FASTKD1, FAST kinase domain-containing protein 1, mitochondrial in Homo sapiens

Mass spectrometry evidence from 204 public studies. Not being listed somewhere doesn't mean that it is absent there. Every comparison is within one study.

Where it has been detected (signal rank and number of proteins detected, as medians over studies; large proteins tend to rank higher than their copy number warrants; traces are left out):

NCI-H929 cells — #930 of 8500 (1 study)
trophectoderm-like cells — #1800 of 8600 (1 study)
LS180 cells — #2300 of 11000 (1 study)
D283 Med cells — #2200 of 9600 (1 study)
SK-MEL-28 cells — #2800 of 11000 (1 study)
JJN-3 cells — #2600 of 8400 (1 study)
A549 cells (Homo sapiens with Influenza A virus) — #2800 of 8600 (1 study)
left ventricle — #2600 of 6700 (2 studies, 590 to 4700)
cardiac organoids — #2300 of 5000 (2 studies, 2000 to 2600)
AML cells — #2500 of 5700 (1 study)
cultured breast cell line — #2800 of 6900 (1 study)
SW1463 cells — #3300 of 8600 (1 study)
patient-derived tumoroids — #3000 of 6600 (1 study)
lymphoma cell lines — #3500 of 9100 (1 study)
MEL202 R625G-DEG cells — #3300 of 7900 (1 study)
urothelial cells — #3300 of 7500 (1 study)
cultured cancer cells — #3400 of 8300 (1 study)
low-grade serous ovarian cancer cells — #2200 of 3400 (1 study)
HMC3 cells — #3400 of 8200 (1 study)
pancreatic cancer cells — #3000 of 5900 (2 studies, 2000 to 4100)
NALM-6 cells — #3600 of 8100 (1 study)
urothelial cells (Homo sapiens with BK polyomavirus) — #3400 of 7500 (1 study)
K562 cells — #3400 of 6900 (16 studies, middle half 2900 to 3800)
TEX cells — #3300 of 6800 (1 study)
N/TERT-1 keratinocytes — #3400 of 6900 (1 study)
KM12 cells — #3400 of 6700 (1 study)
proximal tubular epithelial cells — #3400 of 6400 (1 study)
MCF10A cells — #3600 of 7300 (4 studies, 3500 to 6000)
HL-60 cells — #3200 of 5800 (2 studies, 2900 to 3500)
glioblastoma cells — #3600 of 7200 (1 study)
H460 cells — #3500 of 6500 (1 study)
prostate cancer organoids — #3600 of 7100 (1 study)
RC-K8 cells — #3800 of 7800 (1 study)
renal proximal tubular epithelial cells — #3800 of 7500 (1 study)
CD4+ T cells — #3800 of 7700 (1 study)
renal proximal tubular epithelial cells (Homo sapiens with BK polyomavirus) — #3800 of 7500 (1 study)
HT-29 cells — #4100 of 8600 (2 studies, 1800 to 6400)
MOLM-13 cells — #3600 of 6600 (2 studies, 1900 to 5300)
MM.1S cells — #3900 of 7600 (2 studies, 3500 to 4300)
U2OS cells — #3900 of 7700 (4 studies, 3800 to 5400)
SNU-C5 cells (Homo sapiens with Escherichia coli) — #4400 of 9100 (1 study)
germinal vesicle oocytes — #3500 of 6000 (1 study)
intestinal epithelial cell monolayers — #3400 of 5500 (1 study)
1321N1 cells — #4800 of 11000 (1 study)
induced hepatocytes — #3500 of 5900 (1 study)
BT-20 cells — #4200 of 8100 (1 study)
NCI-H660 cells — #4500 of 9500 (1 study)
heart left ventricle — #3800 of 6800 (2 studies, 3400 to 4200)
PLB-985 cells — #3600 of 5900 (1 study)
embryoid bodies — #4600 of 9500 (1 study)
WM239A cells — #4000 of 7200 (1 study)
myocardium — #3600 of 6000 (1 study)
OE33 cells — #3500 of 5500 (1 study)
RKO cells — #4100 of 7400 (1 study)
MIA PaCa-2 cells — #3900 of 7000 (3 studies, 2900 to 4300)
pluripotent stem cells — #3600 of 5600 (1 study)
SNU-C5 cells — #4200 of 8000 (1 study)
bladder cancer cell lines — #3300 of 4900 (1 study)
HepG2 cells — #4300 of 8200 (6 studies, 2000 to 5900)
MDA-MB-468 cells — #5000 of 11000 (1 study)
BE(2)-C cells — #4100 of 7400 (1 study)
HCT116 cells — #4400 of 8300 (7 studies, 3600 to 6200)
GP2d cells — #3800 of 6200 (1 study)
A673 cells — #3900 of 6300 (1 study)
embryonic stem cells — #4100 of 7200 (3 studies, 3000 to 5300)
LS1034 cells — #4300 of 7900 (1 study)
MEG-01 cells — #4200 of 7300 (2 studies, 3400 to 5000)
SK-N-BE(2) cells — #4200 of 7600 (1 study)
cervical squamous cell carcinoma cells — #3900 of 6300 (1 study)
LNCaP cells — #4600 of 8800 (1 study)
THP-1 cells — #3600 of 5500 (4 studies, 1100 to 4200)
hepatocytes — #3600 of 5200 (1 study)
colon goblet cells — #4100 of 6800 (1 study)
THP-1 macrophages (Homo sapiens with Vaccinia virus) — #4200 of 7200 (1 study)
iPSC-derived cardiac cells — #4100 of 6800 (1 study)
SEM cells — #4500 of 8100 (1 study)
HEK293T cells — #4400 of 7800 (9 studies, middle half 3700 to 4900)
HMy2.C1R cells — #4400 of 7700 (1 study)
kidney tubular epithelial cells — #4800 of 9200 (1 study)
colorectal cancer organoids — #4000 of 6300 (2 studies, 3900 to 4200)
AMO-1 cells — #3700 of 5300 (1 study)
SIG-M5 cells — #3900 of 5800 (1 study)
iPSC-derived cardiomyocytes — #4000 of 6200 (3 studies, 3400 to 4700)
THP-1 macrophages — #4300 of 7100 (1 study)
iPSC-derived macrophages — #4900 of 9100 (1 study)
OCI-Ly1 cells — #4500 of 7900 (1 study)
HAP1 cells — #4500 of 7800 (4 studies, 3400 to 5900)
OCI-AML3 cells — #4000 of 6000 (1 study)
H1299 cells — #4500 of 7500 (2 studies, 4100 to 5000)
HT-1080 cells — #4700 of 8200 (1 study)
RS4;11 cells — #4100 of 5800 (1 study)
MM6 cells — #4100 of 5900 (1 study)
Ramos cells — #4400 of 6700 (2 studies, 4200 to 4500)
SKM-1 cells — #4100 of 6000 (1 study)
EOL-1 cells — #4100 of 5900 (1 study)
Jurkat cells — #4700 of 7700 (3 studies, 4400 to 5900)
HEK293 cells — #4700 of 7500 (7 studies, 2500 to 5600)
induced pluripotent stem cells — #4800 of 7900 (8 studies, middle half 4100 to 5100)
PC-3 cells — #4900 of 8300 (2 studies, 4500 to 5400)
Merkel cell carcinoma xenograft tumor (Homo sapiens with Mus musculus) — #5600 of 11000 (1 study)
kidney tubulointerstitium — #4500 of 6800 (1 study)
KYSE-270 cells — #5000 of 8300 (1 study)
Huh7 cells — #5200 of 8600 (4 studies, 3400 to 6100)
MV4-11 cells — #4800 of 7400 (3 studies, 4100 to 6000)
SK-MEL-2 cells — #5000 of 8000 (1 study)
induced neurons — #4900 of 7600 (3 studies, 3500 to 6100)
NCI-H1975 cells — #5100 of 7900 (1 study)
A549 cells — #5100 of 8200 (4 studies, 4600 to 6000)
Flp-In T-REx 293 cells — #5300 of 8300 (1 study)
OVCAR-3 cells — #5400 of 8700 (2 studies, 5000 to 5700)
U937 cells — #5000 of 7300 (1 study)
A2780 cells — #5100 of 7600 (2 studies, 5000 to 5100)
iPSC-derived neurons — #5300 of 8200 (2 studies, 5000 to 5500)
OV231 cells — #4900 of 7200 (1 study)
PSN1 cells — #5600 of 8900 (1 study)
colon organoids — #5100 of 7500 (1 study)
COR-L24 cells — #5500 of 8500 (1 study)
T-REx-293 cells — #5600 of 8900 (1 study)
NB1 cells — #5400 of 8300 (2 studies, 4300 to 6500)
SW480 cells — #5600 of 8800 (2 studies, 5200 to 6000)
MCF7 cells — #5400 of 8000 (4 studies, 4400 to 5800)
MDA-MB-231 cells — #5800 of 9500 (2 studies, 5100 to 6600)
HaCaT cells — #5700 of 9000 (2 studies, 5500 to 5900)
IMR-90 cells — #5700 of 8800 (1 study)
NCI-H2030 cells — #5400 of 7900 (1 study)
SU.86.86 cells — #5400 of 7900 (1 study)
TT cells — #5500 of 8100 (1 study)
prostate cancer cells — #6200 of 9600 (1 study)
PANC-1 cells — #6000 of 8600 (1 study)
foreskin fibroblasts — #6200 of 8800 (1 study)
SH-SY5Y cells — #6500 of 9500 (2 studies, 6400 to 6500)

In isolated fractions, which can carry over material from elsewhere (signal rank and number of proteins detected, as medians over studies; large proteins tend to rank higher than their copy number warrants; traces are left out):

MOLM-13 cells, mitochondria — #480 of 2100 (1 study)
AMO-1 cells, cell surface — #770 of 3300 (1 study)

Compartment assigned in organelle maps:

mitochondrion — U2OS cells, NCI-H2009 cells, Flp-In 293 cells, MRC-5 cells, fibroblasts, HEK293 cells, SGBS adipocytes, THP-1 cells, A549 cells
mitochondrial matrix — HEK293 cells, HCC827 cells, U251 cells

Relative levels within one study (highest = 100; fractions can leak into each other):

HCC1937 cells 100, LCC2 cells 80, HCC1954 cells 73, HCC1187 cells 73, down to MCF7 cells 41
SUM149PT cells 100, BT-20 cells 76, MDA-MB-157 cells 73, CAL-51 cells 73, down to T47D cells 28
HCC2157 cells 100, MDA-MB-468 cells 65, HCC1599 cells 61, HCC1937 cells 60, down to SUM185PE cells 39
TANOUE cells 100, COG-LL-356h cells 89, MN-60 cells 80, CCRF-SB cells 74, down to COG-LL-319h cells 41
K562 cells 100, SK-MEL-2 cells 44, Jurkat cells 44, NCI-H1975 cells 42, down to MCF7 cells 16
MIA PaCa-2 cells 100, HPAC cells 32, AsPC-1 cells 30, PANC-1 cells 20, down to SW1990 cells 6
fractions of neural stem cells: nucleus 100, cytosol 48, whole 47

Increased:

EBV infection (2 days) vs uninfected, in primary B cells isolated from human peripheral blood and cultured: 1.9× (n=3)
EBV infection (4 days) vs uninfected, in primary B cells isolated from human peripheral blood and cultured: 3× (n=3)
EBV infection (7 days) vs uninfected, in primary B cells isolated from human peripheral blood and cultured: 2.8× (n=3)
EBV infection (14 days) vs uninfected, in primary B cells isolated from human peripheral blood and cultured: 2.8× (n=3)
EBV infection (28 days) vs uninfected, in primary B cells isolated from human peripheral blood and cultured: 2.7× (n=3)
iPSC 201B7 vs parental dermal fibroblasts, in human induced pluripotent stem cells 201B7 vs human dermal fibroblasts HDF1388 in culture: 1.5× (n=3)
PMA vs untreated, in SNORD127-inactivated cells, in human K562 cells with SNORD127 gene inactivated: 1.7× (n=3)
PMA vs untreated, in SNORD98-inactivated cells, in human K562 cells with SNORD98 gene inactivated: 1.7× (n=4)
PMA vs untreated, in SNORD91A-inactivated cells, in human K562 cells with SNORD91A gene inactivated: 1.6× (n=4)
ZNF217 knockout vs wild type, in human RC-K8 lymphoma cell clones: 1.8× (n=4)
long-term endurance training vs untrained, in men, in vastus lateralis skeletal muscle of adult men: 1.4× (n=9)
temozolomide for 6 days vs untreated, in human U251 glioblastoma cells under continuous temozolomide treatment: 2.6× (n=5)
TBXT-inhibiting DARPin D4 vs control DARPin E3_5, both with non-targeting sgRNA, in human UM-Chor1 chordoma cells expressing Cas9: 1.9× (n=3)
TBXT-inhibiting DARPin D4 vs control DARPin E3_5, both with IGFBP3 knockout, in human UM-Chor1 chordoma cells expressing Cas9: 1.6× (n=3)

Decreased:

CR-1-31-B (10 nM, 36 h) vs DMSO, in human A375 melanoma cells: 2.5× (n=4)
auxin-induced UPF1 depletion (24 h) vs DMSO, in human HCT116 cells with auxin-inducible degron-tagged UPF1: 1.5× (n=4)
indisulam (24 h) vs DMSO, in human HCT116 cells: 1.9× (n=6)
SDHA knockout vs control, in human HEK293 cells: 1.6× (n=3)
doxycycline-induced SPG7 E409Q vs uninduced (DMSO), in human HEK cells with inducible His-tagged SPG7: 1.6× (n=5)
chronic heat stress 39 °C for 1 day vs 37 °C, wild type, in human HEK293T cells: 1.6× (n=3)
chronic heat stress 39 °C for 4 days vs 37 °C, wild type, in human HEK293T cells: 1.6× (n=3)
chronic heat stress 39 °C for 1 day vs 37 °C, Hsp90α knockout, in human HEK293T cells: 1.8× (n=3)
chronic heat stress 39 °C for 4 days vs 37 °C, Hsp90α knockout, in human HEK293T cells: 2× (n=3); this study has 2 more such comparisons
elesclomol with CuCl2 vs vehicle (DMSO), in human HT-1080 fibrosarcoma cells: 1.6× (n=3)
day 6 vs day 0 of neuronal differentiation, in H9 human embryonic stem cells differentiating into induced neurons by NGN2 induction: 1.4× (n=2)
day 8 vs day 0 of neuronal differentiation, in H9 human embryonic stem cells differentiating into induced neurons by NGN2 induction: 1.9× (n=2)
day 10 vs day 0 of neuronal differentiation, in H9 human embryonic stem cells differentiating into induced neurons by NGN2 induction: 2.1× (n=2)
day 12 vs day 0 of neuronal differentiation, in H9 human embryonic stem cells differentiating into induced neurons by NGN2 induction: 2.4× (n=2)
day 17 of differentiation vs day 0, in human induced pluripotent stem cells differentiated into keratinocytes in culture: 1.6× (n=5)
day 7 of neuronal differentiation vs undifferentiated iPSCs, in human KOLF2.1J iPSCs differentiated into neurons in culture: 1.6× (n=5)
day 10 of neuronal differentiation vs undifferentiated iPSCs, in human KOLF2.1J iPSCs differentiated into neurons in culture: 1.9× (n=5)
day 14 of neuronal differentiation vs undifferentiated iPSCs, in human KOLF2.1J iPSCs differentiated into neurons in culture: 1.7× (n=5)
day 21 of neuronal differentiation vs undifferentiated iPSCs, in human KOLF2.1J iPSCs differentiated into neurons in culture: 2× (n=5)
day 28 of neuronal differentiation vs undifferentiated iPSCs, in human KOLF2.1J iPSCs differentiated into neurons in culture: 2.9× (n=5)
day 4 of differentiation vs day 0 iPSCs, in human Ff-I01 iPSCs differentiated into hepatocyte-like cells in 2D culture: 1.6× (n=2)
heat shock (1 h recovery) vs mock shock, in NP-40-soluble proteins of human K562 cells: 1.4× (n=3)
heat shock (2 h recovery) vs mock shock, in NP-40-soluble proteins of human K562 cells: 1.4× (n=3)
heat shock (3 h recovery) vs mock shock, in NP-40-soluble proteins of human K562 cells: 1.5× (n=3)
10 nM R1881 vs ethanol vehicle, in human LNCaP cells grown in charcoal-stripped serum medium: 1.6× (n=3)
day 15 of differentiation vs day 0, wild type, in human LUHMES cells differentiated towards neurons in culture: 1.9× (n=3)
TGF-β1 (10 days) vs untreated, in human MCF10A cells: 1.4× (n=2)
5 uM brequinar (7 days) vs DMSO, in human PaTu-8902 pancreatic cancer cells: 1.4× (n=3)
PC3 prostate cancer cells vs benign RWPE-1 cells, both in MEM, in human PC3 prostate cancer cells vs human RWPE-1 benign prostate epithelial cells: 1.5× (n=3)
10 µM TBBPA vs DMSO (4 days), in in vitro differentiated human SGBS adipocytes: 2.1× (n=4)
10 µM TCBPA vs DMSO (4 days), in in vitro differentiated human SGBS adipocytes: 1.5× (n=4)
10 µM TBBPA vs DMSO (8 days), in in vitro differentiated human SGBS adipocytes: 3× (n=4)
10 µM TCBPA vs DMSO (8 days), in in vitro differentiated human SGBS adipocytes: 1.9× (n=4)

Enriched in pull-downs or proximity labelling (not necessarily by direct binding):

3xFLAG-AMBRA1 pull-down vs 3xFLAG alone, in anti-FLAG pull-downs from human BT-12 atypical teratoid rhabdoid tumor cells: 4.4× (n=5)
AMANZI G RNA pull-down vs sense control RNA pull-down, in RNA pull-downs from nuclear extract of human cultured cells: 2.8× (n=3)
wild-type (0 h) CK1α pull-down vs CK1α knockout, in anti-CK1α immunoprecipitates from human cultured cells: 2× (n=4)
L444P GCase pull-down vs empty vector control, in anti-FLAG pull-downs from human Flp-In T-REx HEK293 cells inducibly expressing V5-FLAG-tagged GCase or empty vector: 4.2× (n=2)
EGFP-MAST1 truncation mast27 pull-down vs EGFP alone, in GFP-Trap pull-downs from human HEK293 cells overexpressing EGFP-tagged constructs: 16× (n=3)
EGFP-MAST1 truncation mast116 pull-down vs EGFP alone, in GFP-Trap pull-downs from human HEK293 cells overexpressing EGFP-tagged constructs: 11× (n=3)
EGFP-MAST1 truncation mast168 pull-down vs EGFP alone, in GFP-Trap pull-downs from human HEK293 cells overexpressing EGFP-tagged constructs: 9.7× (n=3)

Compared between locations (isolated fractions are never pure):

membrane/organelle fraction vs cytosol, resting cells, in Homo sapiens CD4+ T cells: 5.7× higher (n=3)
immortalized HCMEC/D3 cells vs primary HBMVEC, in Homo sapiens: 1.8× lower (n=3)
nucleus vs whole cell input, in human neural stem cells: 2.1× higher (n=4)
nucleus vs cytosol, in human neural stem cells: 2.1× higher (n=4)

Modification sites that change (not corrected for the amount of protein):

K360 acetylation (Q53R41): HDAC3 knockout with catalytically inactive HDAC3 vs wild type, in human HAP1 cells: 1.3× higher (n=3)